## Uncharacterized protein (Cetn2) in Cavia porcellus

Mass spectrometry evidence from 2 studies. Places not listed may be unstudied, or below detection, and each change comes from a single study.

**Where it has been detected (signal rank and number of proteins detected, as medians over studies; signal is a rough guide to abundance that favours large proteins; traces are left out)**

retina; #1900 of 6600 (1 study)
sclera; #2500 of 6100 (1 study)
choroid; #4300 of 6700 (1 study)

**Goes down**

left ventricle free wall of guinea pig hearts; aortic constriction plus isoproterenol heart failure vs sham control: 1.5-fold (n=4)